# nfeD Putative membrane-bound protease in Pseudomonas aeruginosa [A0A0H2ZK87]

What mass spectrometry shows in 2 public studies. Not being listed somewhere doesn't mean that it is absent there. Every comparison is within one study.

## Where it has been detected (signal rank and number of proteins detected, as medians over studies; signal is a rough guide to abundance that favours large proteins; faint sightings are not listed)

• pellicle biofilm | #1200 of 1800 (1 study)
• cultured cells | #2000 of 4400 (1 study)

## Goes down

• Pseudomonas aeruginosa UCBPP-PA14 cells in MOPS minimal medium; nutrient-replete growth vs 48 h nitrogen starvation: 6.2x (n=4)